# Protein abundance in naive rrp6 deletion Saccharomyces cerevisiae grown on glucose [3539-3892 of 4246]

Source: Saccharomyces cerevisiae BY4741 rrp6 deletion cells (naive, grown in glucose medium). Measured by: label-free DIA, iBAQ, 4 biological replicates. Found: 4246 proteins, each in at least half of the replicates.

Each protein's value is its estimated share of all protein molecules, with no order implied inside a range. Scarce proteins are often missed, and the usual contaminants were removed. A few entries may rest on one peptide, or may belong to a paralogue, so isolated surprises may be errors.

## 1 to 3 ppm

| gene name | accession | protein |
| --- | --- | --- |
| AAD16 | Q02895 | Putative aryl-alcohol dehydrogenase AAD16 |
| ACE2 | P21192 | Metallothionein expression activator |
| ALY2 | P47029 | Arrestin-related trafficking adapter 3 |
| ARG3 | P05150 | Ornithine carbamoyltransferase |
| ASI2 | P53895 | Protein ASI2 |
| ATG20 | Q07528 | Autophagy-related protein 20 |
| ATG7 | P38862 | Ubiquitin-like modifier-activating enzyme ATG7 |
| ATS1 | P31386 | Protein KTI13 |
| BUD16 | P39988 | Putative pyridoxal kinase BUD16 |
| CAF120 | P53836 | CCR4-NOT transcriptional complex subunit CAF120 |
| CDC5 | P32562 | Cell cycle serine/threonine-protein kinase CDC5/MSD2 |
| CRM2 | Q12275 | Homeostatic regulator of DAG |
| CUL3 | P53202 | Cullin-3 |
| DIG2 | Q03373 | Down-regulator of invasive growth 2 |
| DNF3 | Q12674 | Probable phospholipid-transporting ATPase DNF3 |
| DSF2 | P38213 | Protein DSF2 |
| EAF1 | Q06337 | Chromatin modification-related protein EAF1 |
| EAR1 | Q03212 | Protein EAR1 |
| ECM4 | P36156 | Glutathione S-transferase omega-like 2 |
| FIT2 | Q08906 | Facilitator of iron transport 2 |
| FMP32 | P43557 | Protein FMP32, mitochondrial |
| GAT1 | P43574 | Transcriptional regulatory protein GAT1 |
| GIS4 | Q04233 | Protein GIS4 |
| GPI10 | P30777 | GPI mannosyltransferase 3 |
| GRC3 | Q07845 | Polynucleotide 5'-hydroxyl-kinase GRC3 |
| GRS2 | Q06817 | Glycine--tRNA ligase 2 |
| GTT3 | P39996 | Glutathione transferase 3 |
| HIR2 | P32480 | Protein HIR2 |
| HIR3 | P47171 | Histone transcription regulator 3 |
| HRD1 | Q08109 | ERAD-associated E3 ubiquitin-protein ligase HRD1 |
| HSV2 | P50079 | SVP1-like protein 2 |
| IDP2 | P41939 | Isocitrate dehydrogenase [NADP] cytoplasmic |
| INA17 | Q02888 | Inner membrane assembly complex subunit 17 |
| IRA1 | P18963 | Inhibitory regulator protein IRA1 |
| IRE1 | P32361 | Serine/threonine-protein kinase/endoribonuclease IRE1 |
| LRG1 | P35688 | Rho-GTPase-activating protein LRG1 |
| MIG2 | P53035 | Regulatory protein MIG2 |
| MMS1 | Q06211 | E3 ubiquitin-protein ligase linker protein MMS1 |
| MPO1 | P25338 | 2-hydroxy-palmitic acid dioxygenase MPO1 |
| MPS3 | P47069 | Spindle pole body assembly component MPS3 |
| MRPL16 | P38064 | Large ribosomal subunit protein uL16m |
| MRS1 | P07266 | Mitochondrial RNA-splicing protein MRS1 |
| MTC5 | Q03897 | Maintenance of telomere capping protein 5 |
| NHX1 | Q04121 | Endosomal/prevacuolar sodium/hydrogen exchanger |
| NNF2 | P53253 | Protein NNF2 |
| NPR2 | P39923 | Nitrogen permease regulator 2 |
| PCP1 | P53259 | Rhomboid protein 1, mitochondrial |
| PDC6 | P26263 | Pyruvate decarboxylase isozyme 3 |
| PIF1 | P07271 | ATP-dependent DNA helicase PIF1 |
| PKH1 | Q03407 | Serine/threonine-protein kinase PKH1 |
| PRP39 | P39682 | Pre-mRNA-processing factor 39 |
| PRP5 | P21372 | Pre-mRNA-processing ATP-dependent RNA helicase PRP5 |
| PSR2 | Q07949 | Probable phosphatase PSR2 |
| PTP3 | P40048 | Tyrosine-protein phosphatase 3 |
| PXP1 | P39994 | 2-hydroxyacyl-CoA lyase |
| RAD50 | P12753 | DNA repair protein RAD50 |
| RAV2 | Q03956 | Regulator of V-ATPase in vacuolar membrane protein 2 |
| REX3 | Q12090 | RNA exonuclease 3 |
| RHO4 | Q00246 | GTP-binding protein RHO4 |
| RIT1 | P23796 | tRNA A64-2'-O-ribosylphosphate transferase |
| ROM2 | P51862 | RHO1 GDP-GTP exchange protein 2 |
| RPO41 | P13433 | DNA-directed RNA polymerase, mitochondrial |
| RTT109 | Q07794 | Histone acetyltransferase RTT109 |
| SBE22 | P38814 | Protein SBE22 |
| SEC20 | P28791 | Protein transport protein SEC20 |
| SFL1 | P20134 | Flocculation suppression protein |
| SKI7 | Q08491 | Superkiller protein 7 |
| SLO1 | Q3E784 | SCOCO-like protein 1 |
| SRS2 | P12954 | ATP-dependent DNA helicase SRS2 |
| SWC7 | Q06707 | SWR1-complex protein 7 |
| TAD1 | P53065 | tRNA-specific adenosine deaminase 1 |
| TMT1 | P32643 | Trans-aconitate 3-methyltransferase |
| TPO5 | P36029 | Polyamine transporter TPO5 |
| TPP1 | Q03796 | Polynucleotide 3'-phosphatase |
| TRE1 | Q08919 | Uncharacterized protein TRE1 |
| UME6 | P39001 | Transcriptional regulatory protein UME6 |
| VIR1 | P53185 | Protein virilizer |
| YBP2 | P53169 | YAP1-binding protein 2 |
| YGR126W | P53274 | Uncharacterized protein YGR126W |
| YJL193W | P39542 | Uncharacterized transporter YJL193W |
| YMR122W-A | Q3E842 | Uncharacterized endoplasmic reticulum membrane protein YMR122W-A |
| YPR084W | Q06821 | Uncharacterized protein YPR084W |
| YPS7 | Q06325 | Aspartic proteinase yapsin-7 |

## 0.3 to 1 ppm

| symbol | accession | protein |
| --- | --- | --- |
| AIM34 | Q03673 | Altered inheritance of mitochondria protein 34, mitochondrial |
| AIM4 | P38305 | Altered inheritance of mitochondria protein 4 |
| ALG8 | P40351 | Dolichyl pyrophosphate Glc1Man9GlcNAc2 alpha-1,3-glucosyltransferase |
| ALK1 | P43633 | Serine/threonine-protein kinase Haspin homolog ALK1 |
| ALY1 | P36117 | Arrestin-related trafficking adapter 6 |
| ANY1 | Q03687 | Scramblase ANY1 |
| APJ1 | P53940 | J domain-containing protein APJ1 |
| AQR1 | P53943 | Probable transporter AQR1 |
| ARP1 | P38696 | Centractin |
| ASI3 | P53983 | Probable ERAD-associated E3 ubiquitin-protein ligase ASI1 |
| ATG19 | P35193 | Autophagy-related protein 19 |
| ATG26 | Q06321 | Sterol 3-beta-glucosyltransferase |
| ATG29 | Q12092 | Autophagy-related protein 29 |
| ATG31 | Q12421 | Autophagy-related protein 31 |
| ATG39 | Q06159 | Autophagy-related protein 39 |
| ATG4 | P53867 | Cysteine protease ATG4 |
| ATG40 | Q99325 | Autophagy-related protein 40 |
| AVT4 | P50944 | Vacuolar amino acid transporter 4 |
| AYT1 | Q12226 | Trichothecene 3-O-acetyltransferase |
| BCH2 | P36122 | Protein BCH2 |
| BCK1 | Q01389 | Serine/threonine-protein kinase BCK1/SLK1/SSP31 |
| BDF2 | Q07442 | Bromodomain-containing factor 2 |
| BET5 | Q03630 | Trafficking protein particle complex subunit BET5 |
| BIR1 | P47134 | Chromosomal passenger complex protein BIR1 |
| BIT61 | P47041 | Target of rapamycin complex 2 subunit BIT61 |
| BSC6 | Q08280 | Bypass of stop codon protein 6 |
| CAF130 | P53280 | Protein CAF130 |
| CBF2 | P32504 | Centromere DNA-binding protein complex CBF3 subunit A |
| CCZ1 | P38273 | Vacuolar fusion protein CCZ1 |
| CDC23 | P16522 | Anaphase-promoting complex subunit CDC23 |
| CDC27 | P38042 | Anaphase-promoting complex subunit CDC27 |
| CDC4 | P07834 | Cell division control protein 4 |
| CDC43 | P18898 | Geranylgeranyl transferase type-1 subunit beta |
| CDC45 | Q08032 | Cell division control protein 45 |
| CDC7 | P06243 | Cell division control protein 7 |
| CHS6 | P40955 | Chitin biosynthesis protein CHS6 |
| CIN4 | P39110 | GTP-binding protein CIN4 |
| CLB2 | P24869 | G2/mitotic-specific cyclin-2 |
| CRR1 | Q05790 | Probable glycosidase CRR1 |
| CSE4 | P36012 | Histone H3-like centromeric protein CSE4 |
| CSN9 | Q03981 | COP9 signalosome complex subunit 9 |
| CTF18 | P49956 | Chromosome transmission fidelity protein 18 |
| CTK2 | P46962 | CTD kinase subunit beta |
| CUE3 | P53137 | RQC trigger complex subunit CUE3 |
| CWC22 | P53333 | Pre-mRNA-splicing factor CWC22 |
| CWC23 | P52868 | Pre-mRNA-splicing factor CWC23 |
| CYC7 | P00045 | Cytochrome c isoform 2 |
| DAL81 | P21657 | Transcriptional activator protein DAL81 |
| DAS1 | P47005 | F-box protein DAS1 |
| DBF20 | P32328 | Serine/threonine-protein kinase DBF20 |
| DOC1 | P53068 | Anaphase-promoting complex subunit DOC1 |
| DOT1 | Q04089 | Histone-lysine N-methyltransferase, H3 lysine-79 specific |
| EAF7 | P53911 | Chromatin modification-related protein EAF7 |
| ECM22 | Q05958 | Sterol regulatory element-binding protein ECM22 |
| ECM3 | Q99252 | Protein ECM3 |
| EGH1 | P40566 | Ergosteryl-beta-glucosidase |
| EMP46 | Q12396 | Protein EMP46 |
| EOS1 | P53938 | N-glycosylation protein EOS1 |
| EPL1 | P43572 | Enhancer of polycomb-like protein 1 |
| ERV15 | P38312 | ER-derived vesicles protein ERV15 |
| ESC8 | Q08119 | Protein ESC8 |
| FAA2 | P39518 | Long-chain-fatty-acid--CoA ligase 2 |
| FAR11 | P53917 | Factor arrest protein 11 |
| FDO1 | P40214 | Protein FDO1 |
| FIG4 | P42837 | Polyphosphoinositide phosphatase |
| FMP27 | Q06179 | Protein FMP27, mitochondrial |
| FMT1 | P32785 | Methionyl-tRNA formyltransferase, mitochondrial |
| FRE7 | Q12333 | Ferric/cupric reductase transmembrane component 7 |
| GDB1 | Q06625 | Glycogen debranching enzyme |
| GEP7 | P53171 | Genetic interactor of prohibitin 7, mitochondrial |
| GIS1 | Q03833 | Transcriptional activator/repressor GIS1 |
| GLN3 | P18494 | Nitrogen regulatory protein GLN3 |
| GPC1 | P48236 | Glycerophosphocholine acyltransferase 1 |
| GRR1 | P24814 | SCF E3 ubiquitin ligase complex F-box protein GRR1 |
| GUT1 | P32190 | Glycerol kinase |
| GYP5 | Q12344 | GTPase-activating protein GYP5 |
| GYP8 | P43570 | GTPase-activating protein GYP8 |
| HAL9 | Q12180 | Halotolerance protein 9 |
| HIR1 | P32479 | Protein HIR1 |
| HLR1 | Q04429 | Protein HLR1 |
| HMI1 | Q12039 | ATP-dependent DNA helicase HMI1, mitochondrial |
| HST1 | P53685 | NAD-dependent protein deacetylase HST1 |
| ICT1 | Q12385 | 1-acylglycerol-3-phosphate O-acyltransferase ICT1 |
| IFH1 | P39520 | Protein IFH1 |
| IFM1 | P25038 | Translation initiation factor IF-2, mitochondrial |
| IML1 | P47170 | Vacuolar membrane-associated protein IML1 |
| INO4 | P13902 | Protein INO4 |
| IST3 | P40565 | U2 snRNP component IST3 |
| JEM1 | P40358 | DnaJ-like chaperone JEM1 |
| JJJ2 | P46997 | J protein JJJ2 |
| KAR3 | P17119 | Kinesin-like protein KAR3 |
| KIP2 | P28743 | Kinesin-like protein KIP2 |
| LAM1 | P38851 | Membrane-anchored lipid-binding protein LAM1 |
| LAM5 | P43560 | Membrane-anchored lipid-binding protein LAM5 |
| MCP2 | Q06567 | ABC1 family protein MCP2 |
| MEF2 | P39677 | Ribosome-releasing factor 2, mitochondrial |
| MET1 | P36150 | Uroporphyrinogen-III C-methyltransferase |
| MKK2 | P32491 | MAP kinase kinase MKK2/SSP33 |
| MLH1 | P38920 | DNA mismatch repair protein MLH1 |
| MON1 | P53129 | Vacuolar fusion protein MON1 |
| MPH1 | P40562 | ATP-dependent DNA helicase MPH1 |
| MPT5 | P39016 | Suppressor protein MPT5 |
| MRM1 | P25270 | rRNA methyltransferase 1, mitochondrial |
| MSE1 | P48525 | Glutamate--tRNA ligase, mitochondrial |
| MSG5 | P38590 | Tyrosine-protein phosphatase MSG5 |
| MSH1 | P25846 | DNA mismatch repair protein MSH1, mitochondrial |
| MSH3 | P25336 | DNA mismatch repair protein MSH3 |
| MST1 | P07236 | Threonine--tRNA ligase, mitochondrial |
| MTC2 | P34246 | Maintenance of telomere capping protein 2 |
| MTC4 | P38335 | Maintenance of telomere capping protein 4 |
| MTC6 | P38849 | Maintenance of telomere capping protein 6 |
| MTO1 | P53070 | Mitochondrial translation optimization protein 1 |
| NAM2 | P11325 | Leucine--tRNA ligase, mitochondrial |
| NBP1 | P52919 | NAP1-binding protein |
| NDE2 | Q07500 | External NADH-ubiquinone oxidoreductase 2, mitochondrial |
| NEJ1 | Q06148 | Non-homologous end-joining protein 1 |
| NPP1 | P25353 | Ectonucleotide pyrophosphatase/phosphodiesterase 1 |
| NRM1 | P53718 | Transcription factor NRM1 |
| NSE1 | Q07913 | Non-structural maintenance of chromosomes element 1 |
| NSE3 | Q05541 | Non-structural maintenance of chromosome element 3 |
| NTR2 | P36118 | Pre-mRNA-splicing factor NTR2 |
| NUD1 | P32336 | Protein NUD1 |
| OCT1 | P35999 | Mitochondrial intermediate peptidase |
| ODC1 | Q03028 | Mitochondrial 2-oxodicarboxylate carrier 1 |
| OMS1 | Q06668 | Methyltransferase OMS1, mitochondrial |
| ORT1 | Q12375 | Mitochondrial ornithine transporter 1 |
| PAC11 | P40960 | WD repeat-containing protein PAC11 |
| PCL8 | Q08966 | PHO85 cyclin-8 |
| PDR15 | Q04182 | ATP-dependent permease PDR15 |
| PET112 | P33893 | Glutamyl-tRNA(Gln) amidotransferase subunit B, mitochondrial |
| PEX7 | P39108 | Peroxisomal targeting signal 2 receptor |
| PHM8 | P40025 | Phosphate metabolism protein 8 |
| PHO5 | P00635 | Repressible acid phosphatase |
| PIC2 | P40035 | Mitochondrial phosphate carrier protein 2 |
| PKH3 | Q03306 | Serine/threonine-protein kinase PKH3 |
| PMD1 | P32634 | Negative regulator of sporulation PMD1 |
| PMT7 | Q06644 | Probable dolichyl-phosphate-mannose--protein mannosyltransferase 7 |
| POP3 | P53833 | Ribonucleases P/MRP protein subunit POP3 |
| POP4 | P38336 | RNases MRP/P 32.9 kDa subunit |
| POT1 | P27796 | 3-ketoacyl-CoA thiolase, peroxisomal |
| PPE1 | P38796 | Protein phosphatase methylesterase 1 |
| PPG1 | P32838 | Serine/threonine-protein phosphatase PP2A-like PPG1 |
| PPT2 | Q12036 | Mitochondrial holo-[acyl-carrier-protein] synthase |
| PRM4 | Q12498 | Pheromone-regulated membrane protein 4 |
| PRP16 | P15938 | Pre-mRNA-splicing factor ATP-dependent RNA helicase PRP16 |
| PRP18 | P33411 | Pre-mRNA-splicing factor 18 |
| PRP22 | P24384 | Pre-mRNA-splicing factor ATP-dependent RNA helicase PRP22 |
| PRP31 | P49704 | Pre-mRNA-processing factor 31 |
| PRP6 | P19735 | Pre-mRNA-splicing factor 6 |
| PRR1 | P28708 | Serine/threonine-protein kinase PRR1 |
| PUS2 | P53167 | tRNA pseudouridine(27/28) synthase |
| PUT3 | P25502 | Proline utilization trans-activator |
| RAD10 | P06838 | DNA repair protein RAD10 |
| RAD24 | P32641 | Checkpoint protein RAD24 |
| RAD33 | Q04231 | DNA repair protein RAD33 |
| RAD5 | P32849 | DNA repair protein RAD5 |
| RAD59 | Q12223 | DNA repair protein RAD59 |
| RGA1 | P39083 | Rho-type GTPase-activating protein 1 |
| RGC1 | Q06108 | Regulator of the glycerol channel 1 |
| RGD3 | P38870 | Rho-GTPase-activating protein RGD3 |
| RGM1 | Q00453 | Probable transcription repressor protein RGM1 |
| RGP1 | P16664 | Guanine nucleotide exchange factor subunit RGP1 |
| RIC1 | P40395 | Guanine nucleotide exchange factor subunit RIC1 |
| RIF1 | P29539 | Telomere length regulator protein RIF1 |
| RIM15 | P43565 | Serine/threonine-protein kinase RIM15 |
| RME1 | P32338 | Zinc finger protein RME1 |
| RMI1 | Q02685 | RecQ-mediated genome instability protein 1 |
| RPM2 | Q02773 | Ribonuclease P protein component, mitochondrial |
| RSM22 | P36056 | Ribosome assembly protein RSM22, mitochondrial |
| RTK1 | Q12100 | Probable serine/threonine-protein kinase RTK1 |
| RTN2 | Q12443 | Reticulon-like protein 2 |
| RTP1 | Q12751 | RNA polymerase II assembly factor RTP1 |
| SAC3 | P46674 | Nuclear mRNA export protein SAC3 |
| SAK1 | P38990 | SNF1-activating kinase 1 |
| SAS4 | Q04003 | Something about silencing protein 4 |
| SAT4 | P25333 | Serine/threonine-protein kinase HAL4/SAT4 |
| SCC2 | Q04002 | Sister chromatid cohesion protein 2 |
| SCC4 | P40090 | MAU2 chromatid cohesion factor homolog |
| SEC59 | P20048 | Dolichol kinase |
| SET1 | P38827 | Histone-lysine N-methyltransferase, H3 lysine-4 specific |
| SFI1 | Q12369 | Protein SFI1 |
| SFP1 | P32432 | Transcription factor SFP1 |
| SHE1 | P38200 | Mitotic spindle-associated protein SHE1 |
| SIZ1 | Q04195 | E3 SUMO-protein ligase SIZ1 |
| SLM5 | P25345 | Asparagine--tRNA ligase, mitochondrial |
| SLN1 | P39928 | Osmosensing histidine protein kinase SLN1 |
| SLS1 | P42900 | Sigma-like sequence protein 1, mitochondrial |
| SMC5 | Q08204 | Structural maintenance of chromosomes protein 5 |
| SMC6 | Q12749 | Structural maintenance of chromosomes protein 6 |
| SMF1 | P38925 | Manganese transporter SMF1 |
| SND1 | Q04007 | SRP-independent targeting protein 1 |
| SNG1 | P46950 | Nitrosoguanidine resistance protein SNG1 |
| SNM1 | P40993 | Ribonuclease MRP protein subunit SNM1 |
| SNT1 | P25357 | Probable DNA-binding protein SNT1 |
| SPC72 | P39723 | Gamma tubulin complex adapter SPC72 |
| SPC98 | P53540 | Spindle pole body component SPC98 |
| SPO14 | P36126 | Phospholipase D1 |
| SPP41 | P38904 | Protein SPP41 |
| SRD1 | P09007 | Pre-rRNA-processing protein SRD1 |
| SRO77 | P38163 | Lethal(2) giant larvae protein homolog SRO77 |
| SRX1 | P36077 | Sulfiredoxin |
| SSH4 | P32343 | Protein SSH4 |
| SSK1 | Q07084 | Osmolarity two-component system protein SSK1 |
| SSK2 | P53599 | MAP kinase kinase kinase SSK2 |
| SSN3 | P39073 | Meiotic mRNA stability protein kinase SSN3 |
| STP2 | P38704 | Transcription factor STP2 |
| STS1 | P38637 | Tethering factor for nuclear proteasome STS1 |
| SUL2 | Q12325 | Sulfate permease 2 |
| SUR1 | P33300 | Mannosyl phosphorylinositol ceramide synthase SUR1 |
| SWC3 | P31376 | SWR1-complex protein 3 |
| SWE1 | P32944 | Mitosis inhibitor protein kinase SWE1 |
| SWI4 | P25302 | Regulatory protein SWI4 |
| SWR1 | Q05471 | Helicase SWR1 |
| SWS2 | P53937 | Small ribosomal subunit protein uS13m |
| SWT1 | Q12104 | Transcriptional protein SWT1 |
| SYF1 | Q04048 | Pre-mRNA-splicing factor SYF1 |
| TDA11 | P38854 | Topoisomerase I damage affected protein 11 |
| TEL2 | P53038 | Telomere length regulation protein TEL2 |
| TFB6 | Q08816 | General transcription and DNA repair factor IIH subunit TFB6 |
| TGS1 | Q12052 | Trimethylguanosine synthase |
| THP3 | Q12049 | Protein THP3 |
| TOR2 | P32600 | Serine/threonine-protein kinase TOR2 |
| TRE2 | Q08693 | Putative zinc metalloprotease TRE2 |
| TRF5 | P48561 | Poly(A) RNA polymerase protein 1 |
| TTI1 | P36097 | TEL2-interacting protein 1 |
| UBP5 | P39944 | Ubiquitin carboxyl-terminal hydrolase 5 |
| UBP7 | P40453 | Ubiquitin carboxyl-terminal hydrolase 7 |
| UIP5 | P36137 | Protein UIP5 |
| ULS1 | Q08562 | ATP-dependent helicase ULS1 |
| UPC2 | Q12151 | Sterol uptake control protein 2 |
| URC2 | Q04411 | Uracil catabolism protein 2 |
| URN1 | Q06525 | Pre-mRNA-splicing factor URN1 |
| VAC7 | P53950 | Vacuolar segregation protein 7 |
| VAM6 | Q07468 | Vacuolar morphogenesis protein 6 |
| VBA1 | Q04301 | Vacuolar basic amino acid transporter 1 |
| VID24 | P38263 | GID complex substrate-recognition subunit 4 |
| VPS15 | P22219 | Serine/threonine-protein kinase VPS15 |
| VPS3 | P23643 | Vacuolar protein sorting-associated protein 3 |
| VPS62 | P53285 | Vacuolar protein sorting-associated protein 62 |
| VPS64 | Q03944 | Vacuolar protein sorting-associated protein 64 |
| VPS72 | Q03388 | Vacuolar protein sorting-associated protein 72 |
| YBL059W | P34224 | Uncharacterized protein YBL059W |
| YCG1 | Q06680 | Condensin complex subunit 3 |
| YCS4 | Q06156 | Condensin complex subunit 1 |
| YDL057W | Q07379 | Putative uncharacterized protein YDL057W |
| YDL073W | Q07454 | UPF0592 protein YDL073W |
| YDL180W | Q12301 | Uncharacterized membrane protein YDL180W |
| YDR131C | Q03899 | F-box protein YDR131C |
| YDR514C | Q04408 | Uncharacterized protein YDR514C |
| YEH1 | Q07804 | Sterol esterase 1 |
| YGR021W | P53212 | Probable transcriptional regulatory protein HAH1 |
| YGR201C | P42936 | Putative elongation factor 1 gamma homolog |
| YIL067C | P40514 | Uncharacterized protein YIL067C |
| YJL132W | P47014 | Uncharacterized protein YJL132W |
| YJR011C | P47086 | Uncharacterized protein YJR011C |
| YJR012C | P47087 | Uncharacterized protein YJR012C |
| YJR015W | P47090 | Uncharacterized endoplasmic reticulum membrane protein YJR015W |
| YKL018C-A | Q3E7A7 | Uncharacterized protein YKL018C-A |
| YKR078W | P36158 | Uncharacterized protein YKR078W |
| YLR326W | Q06170 | Uncharacterized membrane protein YLR326W |
| YND1 | P40009 | Golgi apyrase |
| YNL011C | P53980 | Uncharacterized protein YNL011C |
| YNL144C | P53907 | Uncharacterized protein YNL144C |
| YNR048W | P53740 | Phospholipid-transporting ATPase accessory subunit CRF1 |
| YNR061C | P53747 | Uncharacterized vacuolar membrane protein YNR061C |
| YOL036W | Q08206 | Uncharacterized protein YOL036W |
| YOR022C | Q12204 | Probable phospholipase YOR022C, mitochondrial |
| YPL071C | Q02864 | Uncharacterized protein YPL071C |
| YPL229W | Q99395 | Uncharacterized protein YPL229W |
| ZDS1 | P50111 | Protein ZDS1 |
| ZRT1 | P32804 | Zinc-regulated transporter 1 |